== Plasma lipids in mice with WM3311 melanoma xenografts fed a ketogenic diet with added medium-chain triglycerides ==

Mice bearing WM3311 human melanoma xenografts received either a control diet or a ketogenic diet of long-chain fats supplemented with C8 and C10 medium-chain triglycerides. Medium-chain triglycerides are readily oxidized and raise ketone bodies. Plasma lipids were quantified by a targeted flow-injection MS/MS panel that names triglycerides by one fatty acid plus the summed other two.

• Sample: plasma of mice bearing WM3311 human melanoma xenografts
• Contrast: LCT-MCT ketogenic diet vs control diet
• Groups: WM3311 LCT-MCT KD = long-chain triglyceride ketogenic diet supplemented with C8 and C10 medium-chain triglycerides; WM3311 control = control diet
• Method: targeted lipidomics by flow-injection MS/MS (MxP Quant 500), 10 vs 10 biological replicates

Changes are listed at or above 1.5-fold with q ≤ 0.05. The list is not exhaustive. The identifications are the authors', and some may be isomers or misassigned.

Of 364 compounds compared, 98 were higher and 1 lower in “WM3311 LCT-MCT KD” than in “WM3311 control”.

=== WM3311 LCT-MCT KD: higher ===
TG 18:1_26:0: 71x, q=0.001; TG 16:0_28:1: 53x, q=0.001; TG 18:1_28:1: 49x, q=0.001; TG 18:2_28:0: 14x, q=0.004; TG 16:1_28:0: 8.3x, q=0.004; TG 20:1_26:1: 4.8x, q=0.006; TG 18:0_30:1: 4.2x, q=0.04; SM 18:1;O2/18:0: 3.2x, q=6e-05; SM 18:1;O2/14:1;O: 3.1x, q=3e-05; TG 20:5_36:3: 3.1x, q=0.004; SM 18:1;O2/16:1;O: 3x, q=6e-05; PC 24:0: 2.9x, q=0.005; PC 28:1: 2.6x, q=0.0007; TG 22:6_34:3: 2.6x, q=0.05; SM 18:1;O2/18:1: 2.5x, q=0.0001; TG 18:2_38:6: 2.4x, q=0.01; TG 20:4_36:4: 2.4x, q=0.005; TG 18:0_36:5: 2.4x, q=0.006; TG 17:1_38:6: 2.4x, q=0.02; TG 20:4_36:5: 2.3x, q=0.01; PC 38:4: 2.3x, q=0.001; TG 20:5_34:0: 2.3x, q=0.03; TG 20:5_36:2: 2.3x, q=0.008.
TG 22:6_32:0: 2.3x, q=0.02; TG 18:0_36:3: 2.2x, q=0.05; PC 40:6: 2.2x, q=0.0005; CE 18:2: 2.2x, q=0.001; TG 17:1_38:5: 2.2x, q=0.01; PC 34:2: 2.2x, q=0.002; PC 36:4: 2.1x, q=0.002; PC 34:4: 2.1x, q=0.01; PC 36:2: 2.1x, q=0.001; PC O-34:3: 2.1x, q=0.002; TG 20:5_34:2: 2.1x, q=0.02; TG 22:6_34:2: 2.1x, q=0.02; PC O-42:4: 2.1x, q=0.009; PC 32:3: 2.1x, q=0.002; PC O-34:2: 2.1x, q=0.005; SM 18:1;O2/16:0: 2.1x, q=0.0001; PC O-38:4: 2.1x, q=0.002; PC O-38:6: 2.1x, q=0.002; PC 38:0: 2.1x, q=0.001; SM 18:1;O2/26:0: 2.1x, q=0.001; TG 20:4_36:3: 2.1x, q=0.01; PC 36:6: 2.1x, q=0.005; PC O-36:2: 2.1x, q=0.002.
TG 16:0_38:6: 2x, q=0.04; CE 20:4: 2x, q=0.008; TG 18:0_36:4: 2x, q=0.04; PC O-38:5: 2x, q=0.004; PC 30:0: 2x, q=0.007; CE 20:5: 2x, q=0.009; TG 20:3_36:5: 2x, q=0.003; PC O-36:4: 2x, q=0.008; TG 18:0_38:7: 2x, q=0.007; PC O-36:5: 2x, q=0.002; PC O-40:6: 2x, q=0.001; TG 18:1_36:5: 1.9x, q=0.02; PC 36:5: 1.9x, q=0.006; LPC 28:1: 1.9x, q=0.007; CE 18:3: 1.9x, q=0.008; SM 18:1;O2/16:1: 1.9x, q=0.001; PC O-36:0: 1.9x, q=0.001; TG 18:0_38:6: 1.9x, q=0.007; CE 22:6: 1.8x, q=0.01; PC 36:1: 1.8x, q=0.003; PC O-40:1: 1.8x, q=0.007; PC 38:6: 1.8x, q=0.001; SM 18:1;O2/24:1;O: 1.8x, q=0.005.
TG 18:1_38:7: 1.8x, q=0.04; PC O-36:3: 1.8x, q=0.02; PC O-38:0: 1.7x, q=0.005; TG 17:0_36:4: 1.7x, q=0.04; PC O-42:3: 1.7x, q=0.01; PC 42:2: 1.7x, q=0.004; PC 42:5: 1.7x, q=0.005; Hex3Cer 18:1;O2/16:0: 1.7x, q=0.008; PC 42:6: 1.7x, q=0.002; PC O-32:2: 1.7x, q=0.002; Cer 18:1;O2/18:0: 1.7x, q=0.009; TG 18:1_38:6: 1.7x, q=0.04; PC 42:1: 1.7x, q=0.005; SM 18:1;O2/22:1;O: 1.7x, q=0.009; PC 40:2: 1.7x, q=0.009; LPC 26:1: 1.7x, q=0.02; LPC 24:0: 1.6x, q=0.01; PC 42:4: 1.6x, q=0.01; PC O-44:3: 1.6x, q=0.01; PC 36:3: 1.6x, q=0.02; SM 18:1;O2/20:2: 1.6x, q=0.03; LPC 26:0: 1.6x, q=0.04; PC O-30:2: 1.6x, q=0.005.
SM 18:1;O2/26:1: 1.6x, q=0.01; PC O-40:5: 1.6x, q=0.01; PC O-40:2: 1.6x, q=0.01; PC O-44:5: 1.6x, q=0.03; TG 18:1_38:5: 1.5x, q=0.05; PC O-34:0: 1.5x, q=0.05.

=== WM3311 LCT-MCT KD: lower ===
LPC 16:1: 2x, q=0.003.

The strongest rises are in triglycerides whose remaining chains total only 26–28 carbons, consistent with dietary medium-chain fatty acids being built into triglycerides. Sphingomyelins, including hydroxylated species, and several polyunsaturated phosphatidylcholines also rise. LPC 16:1 falls.